Title: BCL2L12 – Bcl-2-like protein 12, Homo sapiens [Q9HB09]

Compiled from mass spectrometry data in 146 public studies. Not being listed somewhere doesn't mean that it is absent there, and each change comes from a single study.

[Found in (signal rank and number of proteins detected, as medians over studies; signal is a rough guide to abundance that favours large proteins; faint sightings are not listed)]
• soleus muscle: rank 600 of 5800 (1 study)
• sweat: rank 620 of 900 (1 study)
• iPSC-derived midbrain progenitor cells: rank 2400 of 6700 (1 study)
• Panc-1 cells: rank 2500 of 6600 (2 studies, 1500 to 3500)
• IMR-90 cells: rank 3200 of 7500 (1 study)
• urothelial cells (Homo sapiens with BK polyomavirus): rank 3600 of 7500 (1 study)
• hESC-derived organoids: rank 3500 of 7200 (1 study)
• urothelial cells: rank 3600 of 7500 (1 study)
• HMC3 cells: rank 4000 of 8100 (2 studies, 3200 to 4700)
• SW480 cells: rank 4200 of 8800 (2 studies, 4000 to 4300)
• MFM223 and MDA-MB-231 cells: rank 3800 of 6900 (1 study)
• HCT116 cells: rank 4100 of 7800 (7 studies, 3500 to 5100)
• BT-20 cells: rank 3600 of 6000 (2 studies, 2400 to 4800)
• HUVEC-CS cells: rank 3600 of 5900 (1 study)
• fibroblasts: rank 4100 of 7600 (1 study)
• cultured breast cell line: rank 4000 of 6900 (1 study)
• SUM159PT cells: rank 3800 of 6000 (2 studies, 3300 to 4200)
• dermal microvascular endothelial cells: rank 4000 of 6500 (1 study)
• U-87 MG cells: rank 4400 of 7900 (2 studies, 4300 to 4400)
• PC-3 cells: rank 4300 of 7500 (3 studies, 3100 to 4800)
• Jurkat cells: rank 4400 of 7700 (3 studies, 4300 to 5400)
• renal proximal tubular epithelial cells (Homo sapiens with BK polyomavirus): rank 4400 of 7500 (1 study)
• dermal fibroblasts: rank 4000 of 6100 (2 studies, 3800 to 4100)
• HEK293T cells: rank 4400 of 7400 (8 studies, middle half 3500 to 5200)
• U2OS cells: rank 4400 of 7600 (5 studies, 3500 to 6400)
• MDA-MB-468 cells: rank 4400 of 7400 (2 studies, 2700 to 6100)
• HaCaT cells (Homo sapiens with Human alphaherpesvirus 1): rank 4200 of 6600 (1 study)
• HL-60 cells: rank 3900 of 5900 (1 study)
• 1321N1 cells: rank 5400 of 11000 (1 study)
• renal proximal tubular epithelial cells: rank 4500 of 7500 (1 study)
• induced pluripotent stem cells: rank 4700 of 8100 (5 studies, 3300 to 6200)
• QBI-293 cells: rank 4300 of 7000 (1 study)
• 2-cell embryo: rank 4100 of 6100 (1 study)
• K562 cells: rank 4000 of 5900 (2 studies, 3300 to 4700)
• RC-K8 cells: rank 4600 of 7800 (1 study)
• AsPC-1 cells: rank 4300 of 6700 (1 study)
• Huh7 cells: rank 5000 of 9000 (4 studies, 3600 to 5500)
• SKOV3-IP1 cells: rank 4200 of 6300 (1 study)
• HEK293 cells: rank 5100 of 8900 (7 studies, 1600 to 7200)
• SNU-C5 cells (Homo sapiens with Escherichia coli): rank 5100 of 9100 (1 study)
• SNU-C5 cells: rank 4800 of 8000 (1 study)
• SK-MEL-28 cells: rank 5600 of 11000 (1 study)
• RKO cells: rank 4700 of 7400 (1 study)
• MelJuSo cells: rank 4500 of 6700 (1 study)
• MCF7 and T47D cells: rank 4700 of 7400 (1 study)
• LM2 cells: rank 4800 of 7400 (1 study)
• cervical squamous cell carcinoma cells: rank 4400 of 6300 (1 study)
• BJ-5ta cells: rank 4500 of 6400 (1 study)
• SH-SY5Y cells: rank 5200 of 8400 (2 studies, 4600 to 5800)
• cancer cell lines: rank 4600 of 6600 (1 study)
• umbilical vein endothelial cells: rank 4600 of 6700 (1 study)
• iPSC-derived cardiomyocytes: rank 6000 of 11000 (1 study)
• HaCaT cells: rank 4900 of 7500 (2 studies, 4600 to 5200)
• HT-1080 cells: rank 5300 of 8500 (2 studies, 5100 to 5600)
• MV4-11 cells: rank 5000 of 7400 (1 study)
• MD55A3 cells: rank 5100 of 7700 (1 study)
• MCF7 cells: rank 5300 of 8100 (6 studies, 4500 to 6000)
• HT-29 cells: rank 5400 of 8300 (2 studies, 5200 to 5600)
• HAP1 cells: rank 5500 of 8600 (3 studies, 4700 to 6300)
• brain endothelial cells: rank 5500 of 8500 (1 study)
• HUVEC: rank 5500 of 8500 (3 studies, 4400 to 6500)
• HepG2 cells: rank 5400 of 8200 (1 study)
• kidney endothelial cells: rank 5600 of 8500 (1 study)
• aortic endothelial cells: rank 5700 of 8600 (1 study)
• DLD-1 cells: rank 6000 of 9300 (2 studies)
• MDA-MB-231 cells: rank 6000 of 9300 (5 studies, 3900 to 6300)
• embryoid bodies: rank 6100 of 9500 (1 study)
• A549 cells (Homo sapiens with Influenza A virus): rank 5900 of 8600 (1 study)
• lentoid bodies: rank 6100 of 8700 (1 study)
• T-REx-293 cells: rank 6200 of 8900 (1 study)
• lymphoma cell lines: rank 6300 of 9100 (1 study)

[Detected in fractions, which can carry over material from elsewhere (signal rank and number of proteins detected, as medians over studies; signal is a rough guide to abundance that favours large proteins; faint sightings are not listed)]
• A549 cells, late endosomes (Homo sapiens with Influenza A virus): rank 1300 of 7200 (1 study)
• A549 cells, early endosomes (Homo sapiens with Influenza A virus): rank 1400 of 7400 (1 study)
• SH-SY5Y cells, plasma membrane: rank 1100 of 4600 (1 study)
• IMR-90 cells, soluble fraction: rank 2100 of 7100 (1 study)

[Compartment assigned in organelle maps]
• plasma membrane: HFFF2 cells, U2OS cells, NCI-H322 cells, HEK293 cells, CFBE41o- cells

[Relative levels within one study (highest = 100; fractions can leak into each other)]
• endometrium cancer cell lines 100, biliary tract cancer cell lines 84, soft tissue cancer cell lines 80, esophagus cancer cell lines 78, down to stomach cancer cell lines 36
• HCC1954 cells 100, HCC1937 cells 71, BT-549 cells 67, HCC1187 cells 66, down to HCC70 cells 37
• BT-20 cells 100, HCC1143 cells 76, HCC38 cells 62, MCF7 cells 58, down to HCC1419 cells 33
• COG-LL-332h cells 100, A3 cells 76, CCRF-SB cells 68, MOLT-13 cells 48, down to NALL-1 cells 11
• HEK293T cells 100, CAL-33 cells 73, Jurkat cells 46, SK-N-AS cells 44
• fractions of MDA-MB-231 cells: motile vesicles 100, blebbisomes 56, small extracellular vesicles 41, large extracellular vesicles 31

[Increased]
• EBV infection (2 days) vs uninfected — primary B cells isolated from human peripheral blood and cultured — 2× (n=3)
• EBV infection (4 days) vs uninfected — primary B cells isolated from human peripheral blood and cultured — 6.9× (n=3)
• EBV infection (7 days) vs uninfected — primary B cells isolated from human peripheral blood and cultured — 5.8× (n=3)
• EBV infection (14 days) vs uninfected — primary B cells isolated from human peripheral blood and cultured — 5.7× (n=3)
• EBV infection (28 days) vs uninfected — primary B cells isolated from human peripheral blood and cultured — 6.3× (n=3)
• FBL knockdown vs scrambled control, 48 h — cultured human cells — 1.5× (n=3)
• FBL knockdown vs scrambled control, 96 h — cultured human cells — 1.8× (n=3)
• MLN4924 (2 µM, 24 h) vs DMSO — human HEK293T cells — 1.9× (n=3)
• MG132 vs DMSO in complete medium — human HEK293T cells — 2.9× (n=4)
• MLN4924 vs DMSO in complete medium — human HEK293T cells — 2.5× (n=4)
• MG132 vs DMSO in cysteine-free medium — human HEK293T cells — 2.4× (n=4)
• MLN4924 vs DMSO in cysteine-free medium — human HEK293T cells — 1.9× (n=4)
• narciclasine (24 h) vs DMSO — human HMC3 microglial cells — 1.6× (n=3)
• day 1 vs day 0 of neuronal differentiation — H9 human embryonic stem cells differentiating into induced neurons by NGN2 induction — 1.5× (n=2)
• day 2 vs day 0 of neuronal differentiation — H9 human embryonic stem cells differentiating into induced neurons by NGN2 induction — 1.4× (n=2)
• day 4 vs day 0 of neuronal differentiation — H9 human embryonic stem cells differentiating into induced neurons by NGN2 induction — 1.6× (n=2)
• day 6 vs day 0 of neuronal differentiation — H9 human embryonic stem cells differentiating into induced neurons by NGN2 induction — 1.4× (n=2)
• iPSC 201B7 vs parental dermal fibroblasts — human induced pluripotent stem cells 201B7 vs human dermal fibroblasts HDF1388 in culture — 2× (n=3)
• day 4 of differentiation vs day 0 iPSCs — human Ff-I01 iPSCs differentiated into hepatocyte-like cells in 2D culture — 1.5× (n=2)
• day 7 of differentiation vs day 0 iPSCs — human Ff-I01 iPSCs differentiated into hepatocyte-like cells in 2D culture — 1.7× (n=3)
• day 9 of differentiation vs day 0 iPSCs — human Ff-I01 iPSCs differentiated into hepatocyte-like cells in 2D culture — 1.5× (n=3)
• tamoxifen-resistant (TAMR) vs parental, both serum-starved and unstimulated — human MCF7 breast cancer cells — 1.5× (n=3)
• 500 nM brequinar (7 days) vs DMSO — human PaTu-8902 pancreatic cancer cells — 1.5× (n=3)
• JNJ-64619178 plus indisulam (96 h) vs DMSO — human PSN1 pancreatic cancer cells — 1.6× (n=8)
• day 8 vs day 0 of neuronal induction, 3D culture — human ReNcell neural stem cells differentiated into neurons — 1.4× (n=2)
• day 18 vs day 0 of neuronal induction, 3D culture — human ReNcell neural stem cells differentiated into neurons — 1.7× (n=2)
• MPP8 knockout vs non-targeting control — human SK-N-BE2 neuroblastoma cells expressing Cas9 — 1.5× (n=3)

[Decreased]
• vemurafenib (24 h) vs untreated — human A375 melanoma cells — quantified only in untreated (n=3)
• 3 µM Compound X (18 h) vs DMSO vehicle — primary human intrahepatic cholangiocytes grown in culture — 1.5× (n=3)
• cysteine vs untreated — human cultured cells — 5× (n=3)
• menadione vs untreated — human DU145 prostate cancer cells — 1.6× (n=4)
• embryoid body differentiation vs undifferentiated stem cells — embryoid bodies differentiated from human H9 embryonic stem cells vs human H9 embryonic stem cells — 1.3× (n=3)
• doxycycline-induced EWSR1-FLI1 knockdown vs untreated — human EW-7 Ewing sarcoma cells with doxycycline-inducible EWSR1-FLI1 shRNA — 1.6× (n=3)
• hypoxia (1% O2, 1 week) vs normoxia (21% O2) — human HEK293 wild-type cells — 1.7× (n=3)
• chronic heat stress 39 °C for 1 day vs 37 °C, Hsp90α knockout — human HEK293T cells — 4.8× (n=3)
• chronic heat stress 39 °C for 4 days vs 37 °C, Hsp90α knockout — human HEK293T cells — 2.6× (n=3)
• chronic heat stress 39 °C for 1 day vs 37 °C, Hsp90β knockout — human HEK293T cells — 6.4× (n=3)
• chronic heat stress 39 °C for 4 days vs 37 °C, Hsp90β knockout — human HEK293T cells — 2× (n=3)
• DMAC1 knockout vs wild type — human HEK293T cells — quantified only in wild type (n=3)
• NDUFB3 knockout vs wild type — human HEK293T cells — 1.8× (n=3)
• NDUFB10 knockout vs wild type — human HEK293T cells — 1.6× (n=3)
• NDUFS2 knockout vs wild type — human HEK293T cells — 1.5× (n=3)
• 10-fold excess cysteine vs complete medium (24 h) — human HEK293T cells — 1.7× (n=4)
• PHD2 and GSTP1 double knockout vs control — human HT29 colorectal cancer cells — 1.7× (n=3)
• Inflachromene (5 days) vs untreated — proliferative early-passage human IMR90 lung fibroblasts — 2× (n=3)
• Ngn2-induced neurons (18 days) vs hiPSCs — human hiPSC-derived Ngn2-induced neurons vs human hiPSCs — 19× (n=2)
• day 12 vs day 0 of neuronal differentiation — H9 human embryonic stem cells differentiating into induced neurons by NGN2 induction — 1.6× (n=2)
• day 7 of neuronal induction vs undifferentiated iPSCs — human iPSC-derived cells carrying doxycycline-inducible NGN2, cultured feeder-free — quantified only in iPSC (n=3)
• day 14 of neuronal induction vs undifferentiated iPSCs — human iPSC-derived cells carrying doxycycline-inducible NGN2, cultured feeder-free — quantified only in iPSC (n=3)
• day 60 vs day 5 of maturation, wild type — human iPSC-derived cardiomyocytes — quantified only in WT day 5 (n=3)
• day 21 of differentiation vs day 0 iPSCs — human Ff-I01 iPSCs differentiated into hepatocyte-like cells in 2D culture — 2.1× (n=3)
• A-83-01 vs no inhibitor, both with TGFb — human LX2 hepatic stellate cells — 1.5× (n=3)
• CD44 siRNA knockdown vs control — human MDA-MB-231 breast cancer cells — 1.5× (n=3)
• EZH2 inhibitor vs DMSO — human OCI-Ly8 diffuse large B cell lymphoma cells — 1.9× (n=4)
• DOT1L inhibitor plus EZH2 inhibitor vs DMSO — human OCI-Ly8 diffuse large B cell lymphoma cells — 2.1× (n=4)
• doxycycline-induced CDS2 knockout vs DMSO vehicle — human OMM2.5 uveal melanoma cells expressing Cas9 with a doxycycline-inducible CDS2 sgRNA — 1.6× (n=3)
• compound T (48 h) vs DMSO — human PC3 cells — 3.1× (n=3)
• ZNF217 knockout vs wild type — human RC-K8 lymphoma cell clones — 1.5× (n=4)
• day 3 vs day 0 of neuronal induction, 2D culture — human ReNcell neural stem cells differentiated into neurons — 3.6× (n=2)
• day 8 vs day 0 of neuronal induction, 2D culture — human ReNcell neural stem cells differentiated into neurons — 4.8× (n=2)
• day 18 vs day 0 of neuronal induction, 2D culture — human ReNcell neural stem cells differentiated into neurons — 4.2× (n=2)
• differentiated vs undifferentiated, wild type — human SH-SY5Y neuroblastoma cells — 5.2× (n=3)
• SW620 vs SW480 cells — human SW620 colorectal adenocarcinoma cells vs human SW480 colorectal adenocarcinoma cells — 1.9× (n=3)
• Nutlin-3a (24 h) vs DMSO, in parental cells — human U2OS osteosarcoma cells — 2.3× (n=10)
• Nutlin-3a (24 h) vs DMSO, in RFX7 knock-out cells — human U2OS osteosarcoma cells — 1.6× (n=10)
• EL133 vs Bardoxolone — human U2OS cells — 1.7× (n=4)
• aging vs control — human WI-38 fibroblast cells — 1.5×

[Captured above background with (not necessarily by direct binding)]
• GlcNAz labeling vs no GlcNAz — GlcNAz click-chemistry pull-downs from human HEK293T cells — 9.5× (n=3)
• FLAG-STREP-Elongin-C/MYC-Elongin-B pull-down vs FLAG-STREP empty vector pull-down — anti-FLAG/STREP affinity purifications from human HEK293T cells — quantified only in Elongin-C bait (n=3)

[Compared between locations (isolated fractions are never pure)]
• plasma membrane vs crude membrane in HBMEC/ciB cells — Homo sapiens HBMEC/ciB cells — 2× higher (n=3)
• HBMEC/ciB vs hCMEC/D3 plasma membrane — Homo sapiens plasma membrane — 2.7× higher (n=3)
• HepG2 cells vs PH5CH hepatocytes — Homo sapiens — 13× lower (n=3)
• HLE cells vs PH5CH hepatocytes — Homo sapiens — 4.4× lower (n=3)
• MoVes vs small EVs — extracellular vesicles from human MDA-MB-231 breast cancer cells — 2.5× higher (n=3)

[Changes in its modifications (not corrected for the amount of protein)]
• S108 phosphorylation (Q9HB09): DYRK1B-SFB overexpression (doxycycline, 36 h) vs DYRK1B control line — human RPE1 epithelial cells — 1.4× lower (n=2)
• S158 phosphorylation (Q9HB09): USP7 inhibitor (4 h) vs untreated — human retinal pigment epithelial cells — 1.6× lower (n=2)
• S158 phosphorylation (Q9HB09): 4 days vs 0 min of differentiation — human pluripotent stem cells differentiating into cerebral organoids — 2× higher (n=4)
• S158 phosphorylation (Q9HB09): 8 days vs 0 min of differentiation — human pluripotent stem cells differentiating into cerebral organoids — 1.7× higher (n=4)
• S159 phosphorylation (Q9HB09): brigatinib (2.5 µM, 24 h) vs untreated — human OVCAR-8 ovarian cancer cells — 2× lower (n=3)
• S189 phosphorylation (Q9HB09): 500 nM HSND80 (24 h) vs DMSO — human MDA-MB-231 breast cancer cells — 2.2× lower (n=4)
• S189 phosphorylation (Q9HB09): cisplatin for 24 h vs untreated, V5-CT45 cells — human OVCAR5 ovarian cancer cells — 2× lower (n=4)
• S29 phosphorylation (Q9HB09): activation for 6 h vs unstimulated — human Jurkat T cells — 3× higher (n=3)
• S29 phosphorylation (Q9HB09): activation for 18 h vs unstimulated — human Jurkat T cells — 2× higher (n=3)
• S29 and/or T33 phosphorylation (Q9HB09): DYRK1A(WT)-SFB overexpression vs parental — human RPE-1 retinal pigment epithelial cells — 1.6× higher (n=4)
• S29 and/or T33 phosphorylation (Q9HB09): kinase-dead DYRK1A(K188R)-SFB vs wild-type DYRK1A-SFB overexpression — human RPE-1 retinal pigment epithelial cells — 1.4× lower (n=4)
• S29 and/or T33 and/or S37 phosphorylation (Q9HB09): doxycycline-induced KRAS G12D vs vehicle — human iPSC-derived alveolar epithelial type 2 cells carrying doxycycline-inducible KRAS G12D — 1.3× lower (n=4)
• S37 phosphorylation (Q9HB09): DYRK1A(WT)-SFB overexpression vs parental — human RPE-1 retinal pigment epithelial cells — 1.6× higher (n=4)
• S37 phosphorylation (Q9HB09): kinase-dead DYRK1A(K188R)-SFB vs wild-type DYRK1A-SFB overexpression — human RPE-1 retinal pigment epithelial cells — 1.5× lower (n=4)
• T33 and/or S37 phosphorylation (Q9HB09): activation for 6 h vs unstimulated — human Jurkat T cells — 3.7× higher (n=3)